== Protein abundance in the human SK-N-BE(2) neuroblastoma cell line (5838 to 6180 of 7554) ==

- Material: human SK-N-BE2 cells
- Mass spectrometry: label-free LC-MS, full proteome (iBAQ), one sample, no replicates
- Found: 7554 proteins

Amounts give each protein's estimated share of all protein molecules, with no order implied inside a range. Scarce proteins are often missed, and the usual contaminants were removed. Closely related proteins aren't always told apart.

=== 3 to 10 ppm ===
gene	name
ABCB8	Mitochondrial potassium channel ATP-binding subunit
ACOT11	Acyl-coenzyme A thioesterase 11
ACTR6	Actin-related protein 6
ADAMTS4	A disintegrin and metalloproteinase with thrombospondin motifs 4
AFTPH	Aftiphilin
AKAP10	A-kinase anchor protein 10, mitochondrial
AMACR	Alpha-methylacyl-CoA racemase
AMOTL1	Angiomotin-like protein 1
APBB1IP	Amyloid beta A4 precursor protein-binding family B member 1-interacting protein
ARHGAP18	Rho GTPase-activating protein 18
ARHGAP26	Rho GTPase-activating protein 26
ARHGEF28	Rho guanine nucleotide exchange factor 28
ARMH3	Armadillo-like helical domain-containing protein 3
ASB3	Ankyrin repeat and SOCS box protein 3
ASXL2	Putative Polycomb group protein ASXL2
ATXN1L	Ataxin-1-like
AVEN	Cell death regulator Aven
AZI2	5-azacytidine-induced protein 2
B4GAT1	Beta-1,4-glucuronyltransferase 1
BCL11A	BCL11 transcription factor A
BCL9	B-cell CLL/lymphoma 9 protein
BCL9L	B-cell CLL/lymphoma 9-like protein
BRMS1	Breast cancer metastasis-suppressor 1
BTK	Tyrosine-protein kinase BTK
C19orf47	Uncharacterized protein C19orf47
CABLES1	CDK5 and ABL1 enzyme substrate 1
CDAN1	Codanin-1
CDK18	Cyclin-dependent kinase 18
CEP78	Centrosomal protein of 78 kDa
CES1	Liver carboxylesterase 1
CIC	Protein capicua homolog
CLN5	Bis(monoacylglycero)phosphate synthase CLN5
COA1	Cytochrome c oxidase assembly factor 1 homolog
COL18A1	Collagen alpha-1(XVIII) chain
CPNE4	Copine-4
CSNK1G2	Casein kinase I isoform gamma-2
CTBS	Di-N-acetylchitobiase
CYFIP2	Cytoplasmic FMR1-interacting protein 2
CYLD	Ubiquitin carboxyl-terminal hydrolase CYLD
CYP4F22	Ultra-long-chain fatty acid omega-hydroxylase
DAG1	Dystroglycan 1
DCAF13	DDB1- and CUL4-associated factor 13
DDX11/DDX11L8	ATP-dependent DNA helicase DDX11
DDX25	ATP-dependent RNA helicase DDX25
DDX52	Probable ATP-dependent RNA helicase DDX52
DNAJB4	DnaJ homolog subfamily B member 4
DNASE1L1	Deoxyribonuclease-1-like 1
DOCK1	Dedicator of cytokinesis protein 1
DPY19L4	Probable C-mannosyltransferase DPY19L4
DROSHA	Ribonuclease 3
DVL3	Segment polarity protein dishevelled homolog DVL-3
EFCAB5	EF-hand calcium-binding domain-containing protein 5
EFHD1	EF-hand domain-containing protein D1
ELAPOR2	Endosome-lysosome associated apoptosis and autophagy regulator family member 2
ENTPD1	Ectonucleoside triphosphate diphosphohydrolase 1
ERBIN	Erbin
ESPL1	Separin
ESRRG	Estrogen-related receptor gamma
FAM193B	Protein FAM193B
FBRS	Probable fibrosin-1
FBXO4	F-box only protein 4
FBXW8	F-box/WD repeat-containing protein 8
FCHSD2	F-BAR and double SH3 domains protein 2
FGFR1	Fibroblast growth factor receptor 1
FLCN	Folliculin
FRY	Protein furry homolog
GALNT11	Polypeptide N-acetylgalactosaminyltransferase 11
GATD1	Glutamine amidotransferase-like class 1 domain-containing protein 1
GET1	Guided entry of tail-anchored proteins factor 1
GLE1	mRNA export factor GLE1
GMPR	GMP reductase 1
GPATCH1	G patch domain-containing protein 1
GPATCH2	G patch domain-containing protein 2
GPC1	Glypican-1
GPR155	Lysosomal cholesterol signaling protein
GRK3	G protein-coupled receptor kinase 3
GXYLT1	Glucoside xylosyltransferase 1
HERC2	E3 ubiquitin-protein ligase HERC2
HIF1AN	Hypoxia-inducible factor 1-alpha inhibitor
HMGCR	3-hydroxy-3-methylglutaryl-coenzyme A reductase
HMGXB4	HMG domain-containing protein 4
HOXC8/HOXB8	Homeobox protein Hox-C8
HPS3	BLOC-2 complex member HPS3
HVCN1	Voltage-gated hydrogen channel 1
IBTK	Inhibitor of Bruton tyrosine kinase
ICE2	Little elongation complex subunit 2
IFT52	Intraflagellar transport protein 52 homolog
IFT81	Intraflagellar transport protein 81 homolog
INPP5B	Type II inositol 1,4,5-trisphosphate 5-phosphatase
INTS2	Integrator complex subunit 2
INVS	Inversin
IQCB1	IQ calmodulin-binding motif-containing protein 1
IRAG2	Inositol 1,4,5-triphosphate receptor associated 2
IRAK4	Interleukin-1 receptor-associated kinase 4
IRF3	Interferon regulatory factor 3
ITGA11	Integrin alpha-11
JAK1	Tyrosine-protein kinase JAK1
JOSD2	Josephin-2
KAT5	Histone acetyltransferase KAT5
KDM6A	Lysine-specific demethylase 6A
KIF20B	Kinesin-like protein KIF20B
KIF26A	Kinesin-like protein KIF26A
KIFBP	KIF-binding protein
KLF12	Krueppel-like factor 12
KNL1	Outer kinetochore KNL1 complex subunit KNL1
L3MBTL2	Lethal(3)malignant brain tumor-like protein 2
LONP2	Lon protease homolog 2, peroxisomal
LRCH4	Leucine-rich repeat and calponin homology domain-containing protein 4
LSM11	U7 snRNA-associated Sm-like protein LSm11
MAFG	Transcription factor MafG
MCM10	Protein MCM10 homolog
MEF2A	Myocyte-specific enhancer factor 2A
MFSD8	Major facilitator superfamily domain-containing protein 8
MON1B	Vacuolar fusion protein MON1 homolog B
MSANTD2	Myb/SANT-like DNA-binding domain-containing protein 2
MTSS1	Protein MTSS 1
MYH14	Myosin-14
NEK3	Serine/threonine-protein kinase Nek3
NEK4	Serine/threonine-protein kinase Nek4
NET1	Neuroepithelial cell-transforming gene 1 protein
NFIX	Nuclear factor 1 X-type
NPRL3	GATOR1 complex protein NPRL3
NUDT6	Nucleoside diphosphate-linked moiety X motif 6
OBI1	ORC ubiquitin ligase 1
OGFOD2	2-oxoglutarate and iron-dependent oxygenase domain-containing protein 2
PASK	PAS domain-containing serine/threonine-protein kinase
PDCD7	Programmed cell death protein 7
PDE3B	cGMP-inhibited 3',5'-cyclic phosphodiesterase 3B
PDE4B	3',5'-cyclic-AMP phosphodiesterase 4B
PDP2	[Pyruvate dehydrogenase [acetyl-transferring]]-phosphatase 2, mitochondrial
PFKFB2	6-phosphofructo-2-kinase/fructose-2,6-bisphosphatase 2
PIAS2	E3 SUMO-protein ligase PIAS2
PIBF1	Progesterone-induced-blocking factor 1
PIK3C2B	Phosphatidylinositol 4-phosphate 3-kinase C2 domain-containing subunit beta
PIK3CB	Phosphatidylinositol 4,5-bisphosphate 3-kinase catalytic subunit beta isoform
PLCL1	Inactive phospholipase C-like protein 1
PNMA8A	Paraneoplastic antigen-like protein 8A
POLL	DNA polymerase lambda
POLR2M/MYZAP	DNA-directed RNA polymerase II subunit GRINL1A
POMGNT1	Protein O-linked-mannose beta-1,2-N-acetylglucosaminyltransferase 1
POTEE	POTE ankyrin domain family member E
PPFIBP2	Liprin-beta-2
PPP1R12C	Protein phosphatase 1 regulatory subunit 12C
PRR11	Proline-rich protein 11
PRR14L	Protein PRR14L
PTPRJ	Receptor-type tyrosine-protein phosphatase eta
PTPRN	Receptor-type tyrosine-protein phosphatase-like N
PUM3	Pumilio homolog 3
RAB11FIP5	Rab11 family-interacting protein 5
RAD51D	DNA repair protein RAD51 homolog 4
RASA2	Ras GTPase-activating protein 2
RBM45	RNA-binding protein 45
RBM48	RNA-binding protein 48
RBM6	RNA-binding protein 6
RC3H2	Roquin-2
RELCH	RAB11-binding protein RELCH
RIMBP2	RIMS-binding protein 2
RPS6KA4	Ribosomal protein S6 kinase alpha-4
RPS6KA6	Ribosomal protein S6 kinase alpha-6
RPUSD4	Pseudouridylate synthase RPUSD4, mitochondrial
RRP7A	Ribosomal RNA-processing protein 7 homolog A
RTN3	Reticulon-3
RUNDC3A	RUN domain-containing protein 3A
SAMSN1	SAM domain-containing protein SAMSN-1
SEMA6A	Semaphorin-6A
SENP6	Sentrin-specific protease 6
SF3B4	Splicing factor 3B subunit 4
SH3BP4	SH3 domain-binding protein 4
SKA3	Spindle and kinetochore-associated protein 3
SLC12A6	Solute carrier family 12 member 6
SLC15A4	Solute carrier family 15 member 4
SLC25A25	Mitochondrial adenyl nucleotide antiporter SLC25A25
SLC44A2	Choline transporter-like protein 2
SLC7A2	Cationic amino acid transporter 2
SLCO4A1	Solute carrier organic anion transporter family member 4A1
SPDL1	Protein Spindly
SPRY2	Protein sprouty homolog 2
SRF	Serum response factor
ST3GAL1	CMP-N-acetylneuraminate-beta-galactosamide-alpha-2,3-sialyltransferase 1
STIM2	Stromal interaction molecule 2
STON1	Stonin-1
SUZ12	Polycomb protein SUZ12
TACC3	Transforming acidic coiled-coil-containing protein 3
TAF1	Transcription initiation factor TFIID subunit 1
TBX3	T-box transcription factor TBX3
TCTN3	Tectonic-3
TENM4	Teneurin-4
TFEB	Transcription factor EB
TIAM1	Rho guanine nucleotide exchange factor TIAM1
TMEM231	Transmembrane protein 231
TMEM59	Transmembrane protein 59
TNS3	Tensin-3
TPCN1	Two pore channel protein 1
TSR3	18S rRNA aminocarboxypropyltransferase
TTF1	Transcription termination factor 1
TUBA4A	Tubulin alpha-4A chain
TUBE1	Tubulin epsilon chain
TULP3	Tubby-related protein 3
USP1	Ubiquitin carboxyl-terminal hydrolase 1
VAV1	Proto-oncogene vav
WDR6	tRNA (34-2'-O)-methyltransferase regulator WDR6
YPEL5	Protein yippee-like 5
ZBTB24	Zinc finger and BTB domain-containing protein 24
ZBTB44	Zinc finger and BTB domain-containing protein 44
ZDHHC13	Palmitoyltransferase ZDHHC13
ZEB2	Zinc finger E-box-binding homeobox 2
ZNF217	Zinc finger protein 217
ZNF362	Zinc finger protein 362
ZNF532	Zinc finger protein 532
ZNF652	Zinc finger protein 652
ZNF672	Zinc finger protein 672
ZNF704	Zinc finger protein 704
ZNRF1	E3 ubiquitin-protein ligase ZNRF1

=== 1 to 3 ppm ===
gene	description
ABAT	4-aminobutyrate aminotransferase, mitochondrial
ABCD1	ATP-binding cassette sub-family D member 1
ABITRAM	Protein Abitram
ABRAXAS1	BRCA1-A complex subunit Abraxas 1
ADCY9	Adenylate cyclase type 9
AGGF1	Angiogenic factor with G patch and FHA domains 1
AGO3	Protein argonaute-3
AGRN	Agrin
ALAS1	5-aminolevulinate synthase, non-specific, mitochondrial
ALDH1L1	Cytosolic 10-formyltetrahydrofolate dehydrogenase
AMBRA1	Activating molecule in BECN1-regulated autophagy protein 1
AP4M1	AP-4 complex subunit mu-1
ATP8A1	Phospholipid-transporting ATPase IA
BICRAL	BRD4-interacting chromatin-remodeling complex-associated protein-like
BIN3	Bridging integrator 3
BST2	Bone marrow stromal antigen 2
CANT1	Soluble calcium-activated nucleotidase 1
CARMIL1	F-actin-uncapping protein LRRC16A
CDC20	Cell division cycle protein 20 homolog
CDH24	Cadherin-24
CLK3	Dual specificity protein kinase CLK3
COL22A1	Collagen alpha-1(XXII) chain
CRPPA	D-ribitol-5-phosphate cytidylyltransferase
DCHS1	Protocadherin-16
DENND2B	DENN domain-containing protein 2B
DENND4A	C-myc promoter-binding protein
DENND5A	DENN domain-containing protein 5A
DGUOK	Deoxyguanosine kinase, mitochondrial
DLC1	Rho GTPase-activating protein 7
DNA2	DNA replication ATP-dependent helicase/nuclease DNA2
DNAJA4	DnaJ homolog subfamily A member 4
DNAJB6	DnaJ homolog subfamily B member 6
DSP	Desmoplakin
DTWD1	tRNA-uridine aminocarboxypropyltransferase 1
EML2	Echinoderm microtubule-associated protein-like 2
ENTPD6	Ectonucleoside triphosphate diphosphohydrolase 6
ERICH1	Glutamate-rich protein 1
FAM114A1	Protein NOXP20
FAM124A	Protein FAM124A
FAM171B	Protein FAM171B
FASTK	Fas-activated serine/threonine kinase
FBXO21	F-box only protein 21
FBXO38	F-box only protein 38
FCHO1	F-BAR domain only protein 1
FGFR1OP2	FGFR1 oncogene partner 2
FGGY	FGGY carbohydrate kinase domain-containing protein
FLI1	Friend leukemia integration 1 transcription factor
FOXP2	Forkhead box protein P2
FTSJ1	tRNA (cytidine(32)/guanosine(34)-2'-O)-methyltransferase
GDAP2	Ganglioside-induced differentiation-associated protein 2
GNB1L	Guanine nucleotide-binding protein subunit beta-like protein 1
GNPTG	N-acetylglucosamine-1-phosphotransferase subunit gamma
HDAC10	Polyamine deacetylase HDAC10
HJURP	Holliday junction recognition protein
IFT70A	Intraflagellar transport protein 70A
IFT88	Intraflagellar transport protein 88 homolog
IMPACT	Protein IMPACT
ING3	Inhibitor of growth protein 3
KMT2A	Histone-lysine N-methyltransferase 2A
LONRF2	LON peptidase N-terminal domain and RING finger protein 2
LRRC14	Leucine-rich repeat-containing protein 14
LRRC8D	Volume-regulated anion channel subunit LRRC8D
MARCHF6	E3 ubiquitin-protein ligase MARCHF6
MED26	Mediator of RNA polymerase II transcription subunit 26
MFF	Mitochondrial fission factor
MFHAS1	Malignant fibrous histiocytoma-amplified sequence 1
MMS22L	Protein MMS22-like
MPHOSPH8	M-phase phosphoprotein 8
MRM2	rRNA methyltransferase 2, mitochondrial
MTRF1L	Peptide chain release factor 1-like, mitochondrial
MYBL2	Myb-related protein B
MYO1F	Unconventional myosin-If
MYRIP	Rab effector MyRIP
MYT1	Myelin transcription factor 1
NBEA	Neurobeachin
NFIC	Nuclear factor 1 C-type
NGRN	Neugrin
NHSL3	NHS-like protein 3
NKTR	NK-tumor recognition protein
OTUD7B	OTU domain-containing protein 7B
PALM2AKAP2	PALM2-AKAP2 fusion protein
PANX1	Pannexin-1
PDSS1	All trans-polyprenyl-diphosphate synthase PDSS1
PGBD5	PiggyBac transposable element-derived protein 5
PIGQ	Phosphatidylinositol N-acetylglucosaminyltransferase subunit Q
PTER	N-acetyltaurine hydrolase
PYROXD2	Pyridine nucleotide-disulfide oxidoreductase domain-containing protein 2
RAPGEF1	Rap guanine nucleotide exchange factor 1
RBM15B	Putative RNA-binding protein 15B
RECQL4	ATP-dependent DNA helicase Q4
RFX7	DNA-binding protein RFX7
RIC8B	Chaperone Ric-8B
RRM2B	Ribonucleoside-diphosphate reductase subunit M2 B
SCYL3	Protein-associating with the carboxyl-terminal domain of ezrin
SESTD1	SEC14 domain and spectrin repeat-containing protein 1
SH3BP2	SH3 domain-binding protein 2
SHANK2	SH3 and multiple ankyrin repeat domains protein 2
SHPRH	E3 ubiquitin-protein ligase SHPRH
SIK3	Serine/threonine-protein kinase SIK3
SLC2A14/SLC2A3	Solute carrier family 2, facilitated glucose transporter member 14
SLC2A5	Solute carrier family 2, facilitated glucose transporter member 5
SLX4IP	Protein SLX4IP
SMPD1	Sphingomyelin phosphodiesterase
SNAP47	Synaptosomal-associated protein 47
SORBS3	Vinexin
SOX4	Transcription factor SOX-4
SPIRE1	Protein spire homolog 1
STK32C	Serine/threonine-protein kinase 32C
SUN1	SUN domain-containing protein 1
SYNE1	Nesprin-1
SYT11	Synaptotagmin-11
TCEA2	Transcription elongation factor A protein 2
TECPR1	Tectonin beta-propeller repeat-containing protein 1
TEDC1	Tubulin epsilon and delta complex protein 1
TGFB1I1	Transforming growth factor beta-1-induced transcript 1 protein
TMEM143	Transmembrane protein 143
TOMM40L	Mitochondrial import receptor subunit TOM40B
TOR1B	Torsin-1B
TPRG1L	Tumor protein p63-regulated gene 1-like protein
TRAPPC2L	Trafficking protein particle complex subunit 2-like protein
TUBGCP5	Gamma-tubulin complex component 5
TWNK	Twinkle mtDNA helicase
UNC13B	Protein unc-13 homolog B
WDR74	WD repeat-containing protein 74
YEATS2	YEATS domain-containing protein 2
ZBTB14	Zinc finger and BTB domain-containing protein 14
ZBTB7B	Zinc finger and BTB domain-containing protein 7B
ZNF195	Zinc finger protein 195
ZNF8	Zinc finger protein 8
ZNHIT6	Box C/D snoRNA protein 1